YbjN domain-containing protein (SCO3659) in Streptomyces coelicolor

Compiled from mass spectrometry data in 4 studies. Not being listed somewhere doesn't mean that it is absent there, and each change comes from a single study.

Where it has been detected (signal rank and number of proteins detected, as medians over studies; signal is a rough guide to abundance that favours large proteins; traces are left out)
cultured cells; no. 230 of 1900 (4 studies, 190 to 370)

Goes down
Streptomyces coelicolor colonies grown on SFM agar; strain 2H1I vs wild type: 1.6× (n=3)
Streptomyces coelicolor colonies grown on SFM agar; strain 9H1A vs wild type: 2× (n=3)